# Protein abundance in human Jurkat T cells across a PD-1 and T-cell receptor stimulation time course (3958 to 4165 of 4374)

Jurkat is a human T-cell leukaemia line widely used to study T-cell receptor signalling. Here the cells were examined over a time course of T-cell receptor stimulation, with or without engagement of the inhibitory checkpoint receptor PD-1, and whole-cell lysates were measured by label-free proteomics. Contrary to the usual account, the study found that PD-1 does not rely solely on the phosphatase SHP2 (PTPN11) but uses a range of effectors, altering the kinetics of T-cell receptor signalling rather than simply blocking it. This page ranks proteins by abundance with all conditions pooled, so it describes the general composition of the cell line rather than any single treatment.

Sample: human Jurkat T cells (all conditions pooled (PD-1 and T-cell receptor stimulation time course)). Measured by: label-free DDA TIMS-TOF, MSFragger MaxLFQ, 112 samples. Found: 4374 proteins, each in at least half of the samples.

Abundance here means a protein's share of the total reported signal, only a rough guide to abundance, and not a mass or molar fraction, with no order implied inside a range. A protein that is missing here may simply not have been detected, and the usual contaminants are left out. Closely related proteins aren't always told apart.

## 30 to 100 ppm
ATPase family gene 2 protein homolog B (AFG2B); Protein ELYS (AHCTF1); Nuclear protein AMMECR1 (AMMECR1); Serine/threonine-protein phosphatase 6 regulatory ankyrin repeat subunit B (ANKRD44); Apolipoprotein B receptor (APOBR); E3 ubiquitin-protein ligase ARIH2 (ARIH2); V-type proton ATPase subunit d 1 (ATP6V0D1); 5-azacytidine-induced protein 2 (AZI2); BET1 homolog (BET1); BRCA1-associated protein (BRAP); Cullin-associated NEDD8-dissociated protein 2 (CAND2); Capping protein, Arp2/3 and myosin-I linker protein 2 (CARMIL2); E3 SUMO-protein ligase CBX4 (CBX4); Centriolar coiled-coil protein of 110 kDa (CCP110); Centromere protein K (CENPK); CCR4-NOT transcription complex subunit 4 (CNOT4).
EF-hand calcium-binding domain-containing protein 4B (CRACR2A); Uncharacterized protein CXorf38 (CXorf38); Deoxyribose-phosphate aldolase (DERA); Diacylglycerol kinase epsilon (DGKE); D-glutamate cyclase, mitochondrial (DGLUCY); Disks large-associated protein 5 (DLGAP5); DnaJ homolog subfamily C member 21 (DNAJC21); Diphthine methyl ester synthase (DPH5); D-aminoacyl-tRNA deacylase 1 (DTD1); Eukaryotic translation initiation factor 4E-binding protein 2 (EIF4EBP2); Elongator complex protein 3 (ELP3); Endoplasmic reticulum lectin 1 (ERLEC1); Protein phosphatase EYA3 (EYA3); Formin-binding protein 4 (FNBP4); Gem-associated protein 8 (GEMIN8); RAB6-interacting golgin (GORAB).
G protein-coupled receptor kinase 6 (GRK6); 2-hydroxyacyl-CoA lyase 1 (HACL1); Immunoglobulin lambda-like polypeptide 1 (IGLL1); Zinc finger protein Aiolos (IKZF3); Influenza virus NS1A-binding protein (IVNS1ABP); Kinesin-like protein KIF20A (KIF20A); Kinesin-like protein KIF22 (KIF22); Phospholysine phosphohistidine inorganic pyrophosphate phosphatase (LHPP); Leucine zipper protein 1 (LUZP1); Mediator of RNA polymerase II transcription subunit 22 (MED22); Methylthioribose-1-phosphate isomerase (MRI1); Large ribosomal subunit protein bL21m (MRPL21); Arylamine N-acetyltransferase 1 (NAT1); NADH dehydrogenase [ubiquinone] 1 beta subcomplex subunit 3 (NDUFB3); Adaptin ear-binding coat-associated protein 2 (NECAP2); Peptide-N(4)-(N-acetyl-beta-glucosaminyl)asparagine amidase (NGLY1).
Uncharacterized protein NKAPD1 (NKAPD1); PAX-interacting protein 1 (PAXIP1); Glucose 1,6-bisphosphate synthase (PGM2L1); Mitochondrial ribonuclease P catalytic subunit (PRORP); Polypyrimidine tract-binding protein 2 (PTBP2); N-acetyltaurine hydrolase (PTER); Ras-related protein Rab-33B (RAB33B); Rab GTPase-activating protein 1-like (RABGAP1L); RANBP2-like and GRIP domain-containing protein 1 (RGPD1); Protein RUFY3 (RUFY3); RWD domain-containing protein 1 (RWDD1); Myotubularin-related protein 5 (SBF1); Protein SCAF11 (SCAF11); Neuronal-specific septin-3 (SEPTIN3); NAD-dependent protein deacylase sirtuin-6 (SIRT6); Homeobox protein SIX6 (SIX6).
Schlafen family member 11 (SLFN11); Protein Spindly (SPDL1); Spindlin-1 (SPIN1); SLIT-ROBO Rho GTPase-activating protein 2 (SRGAP2); Serine/threonine-protein kinase 11-interacting protein (STK11IP); Serine/threonine-protein kinase 3 (STK3); Striatin-4 (STRN4); Transcription initiation factor TFIID subunit 12 (TAF12); Dimethyladenosine transferase 2, mitochondrial (TFB2M); tRNA (32-2'-O)-methyltransferase regulator THADA (THADA); TATA element modulatory factor (TMF1); TraB domain-containing protein (TRABD); Regulator of nonsense transcripts 3B (UPF3B); Ubiquitin carboxyl-terminal hydrolase 19 (USP19); Vezatin (VEZT); Vacuolar protein sorting-associated protein 37A (VPS37A).
Vacuolar protein sorting-associated protein 52 homolog (VPS52); pre-mRNA 3' end processing protein WDR33 (WDR33); tRNA (34-2'-O)-methyltransferase regulator WDR6 (WDR6); WW domain-containing oxidoreductase (WWOX).

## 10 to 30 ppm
Alpha-aminoadipic semialdehyde synthase, mitochondrial (AASS); Iron-sulfur clusters transporter ABCB7, mitochondrial (ABCB7); Lysophosphatidylserine lipase ABHD12 (ABHD12); Active breakpoint cluster region-related protein (ABR); Protein argonaute-3 (AGO3); Dol-P-Glc:Glc(2)Man(9)GlcNAc(2)-PP-Dol alpha-1,2-glucosyltransferase (ALG10); AMP deaminase 3 (AMPD3); Annexin A3 (ANXA3); Aryl hydrocarbon receptor nuclear translocator (ARNT); ASNSD1 upstream open reading frame protein (ASDURF); BCL-6 corepressor (BCOR); Mitochondrial chaperone BCS1 (BCS1L); Golgi-resident adenosine 3',5'-bisphosphate 3'-phosphatase (BPNT2); Probable cysteine--tRNA ligase, mitochondrial (CARS2); Girdin (CCDC88A); Membrane cofactor protein (CD46); Hsp90 co-chaperone Cdc37-like 1 (CDC37L1); Borealin (CDCA8); CDKN2AIP N-terminal-like protein (CDKN2AIPNL); DNA replication factor Cdt1 (CDT1); Major centromere autoantigen B (CENPB); Centrosomal protein of 55 kDa (CEP55); Chromosome transmission fidelity protein 8 homolog (CHTF8); Bifunctional coenzyme A synthase (COASY).
Ubiquinone biosynthesis protein COQ9, mitochondrial (COQ9); Src substrate cortactin (CTTN); CXXC-type zinc finger protein 1 (CXXC1); Cytochrome P450 20A1 (CYP20A1); Phospholipase DDHD1 (DDHD1); Desumoylating isopeptidase 1 (DESI1); Protein dpy-30 homolog (DPY30); E1A-binding protein p400 (EP400); Endoplasmic reticulum-Golgi intermediate compartment protein 2 (ERGIC2); Peptidyl-prolyl cis-trans isomerase FKBP11 (FKBP11); Protein FMC1 homolog (FMC1); Ferritin heavy chain (FTH1); FYVE and coiled-coil domain-containing protein 1 (FYCO1); GA-binding protein subunit beta-1 (GABPB1); Glycerol kinase (GK); mRNA export factor GLE1 (GLE1); Glucocorticoid modulatory element-binding protein 2 (GMEB2); Protein deacetylase HDAC6 (HDAC6); HMG domain-containing protein 4 (HMGXB4); Integrator complex subunit 11 (INTS11); Lon protease homolog 2, peroxisomal (LONP2); Dual specificity mitogen-activated protein kinase kinase 3 (MAP2K3); Calcium uniporter protein, mitochondrial (MCU); Mediator of RNA polymerase II transcription subunit 16 (MED16).
Mediator of RNA polymerase II transcription subunit 8 (MED8); 12S rRNA N(4)-cytidine methyltransferase METTL15 (METTL15); MAX gene-associated protein (MGA); Mid1-interacting protein 1 (MID1IP1); Motile sperm domain-containing protein 2 (MOSPD2); Large ribosomal subunit protein uL14m (MRPL14); Large ribosomal subunit protein uL29m (MRPL47); Myeloid differentiation primary response protein MyD88 (MYD88); Mitotic-spindle organizing protein 2B (MZT2B); Neurofibromin (NF1); NF-kappa-B-activating protein (NKAP); Nocturnin (NOCT); Protein FAN (NSMAF); Non-structural maintenance of chromosomes element 1 homolog (NSMCE1); Nucleotide triphosphate diphosphatase NUDT15 (NUDT15); ORC ubiquitin ligase 1 (OBI1); Origin recognition complex subunit 5 (ORC5); Oxidoreductase-like domain-containing protein 1 (OXLD1); Protein kinase C and casein kinase substrate in neurons protein 3 (PACSIN3); Serine/threonine-protein kinase PAK 4 (PAK4); PAN2-PAN3 deadenylation complex subunit PAN3 (PAN3); Protein PAT1 homolog 1 (PATL1); Pyruvate dehydrogenase protein X component, mitochondrial (PDHX); Protein disulfide-isomerase A5 (PDIA5).
Phosphorylated adapter RNA export protein (PHAX); PHD finger protein 3 (PHF3); Phosphorylase b kinase regulatory subunit beta (PHKB); Phosphatidylinositol 4,5-bisphosphate 3-kinase catalytic subunit delta isoform (PIK3CD); Phosphatidylinositol 5-phosphate 4-kinase type-2 gamma (PIP4K2C); DNA polymerase epsilon subunit 4 (POLE4); DNA-directed RNA polymerase III subunit RPC3 (POLR3C); Phosphopantothenate--cysteine ligase (PPCS); Inositol hexakisphosphate and diphosphoinositol-pentakisphosphate kinase 2 (PPIP5K2); Serine/threonine-protein phosphatase 4 regulatory subunit 1 (PPP4R1); cAMP-dependent protein kinase type II-beta regulatory subunit (PRKAR2B); Protein kinase C delta type (PRKCD); Proteasome assembly chaperone 3 (PSMG3); Ran-binding protein 6 (RANBP6); Rap guanine nucleotide exchange factor 6 (RAPGEF6); RAS guanyl-releasing protein 2 (RASGRP2); RNA-binding protein 38 (RBM38); REST corepressor 2 (RCOR2); Raftlin (RFTN1); E3 ubiquitin-protein ligase RNF115 (RNF115); E3 ubiquitin-protein ligase RNF14 (RNF14); E3 ubiquitin-protein ligase RNF149 (RNF149); E3 ubiquitin-protein ligase RNF31 (RNF31); Lysine-specific demethylase 9 (RSBN1).
Retinoic acid receptor RXR-beta (RXRB); Sterile alpha motif domain-containing protein 9 (SAMD9); Protein SCAI (SCAI); Small glutamine-rich tetratricopeptide repeat-containing protein beta (SGTB); Pre-mRNA-splicing factor SLU7 (SLU7); Signal peptidase complex subunit 3 (SPCS3); Signal transducer and activator of transcription 2 (STAT2); Syntaxin-4 (STX4); Sin3 histone deacetylase corepressor complex component SDS3 (SUDS3); Small vasohibin-binding protein (SVBP); SUZ RNA-binding domain-containing (SZRD1); Deoxyribonuclease TATDN3 (TATDN3); TBC1 domain family member 10B (TBC1D10B); Transcription factor 20 (TCF20); Telomeric repeat-binding factor 1 (TERF1); Transcription factor Dp-1 (TFDP1); Transmembrane protein 106B (TMEM106B); 182 kDa tankyrase-1-binding protein (TNKS1BP1); E3 ubiquitin-protein ligase TRIM65 (TRIM65); Hamartin (TSC1); Transcription termination factor 1 (TTF1); Ubiquinol-cytochrome c reductase complex assembly factor 2 (UQCC2); Vesicle-associated membrane protein 5 (VAMP5); Serine/threonine-protein kinase VRK3 (VRK3).
AN1-type zinc finger protein 6 (ZFAND6); Zinc finger homeobox protein 4 (ZFHX4); Zinc finger protein 217 (ZNF217); Zinc finger protein 32 (ZNF32).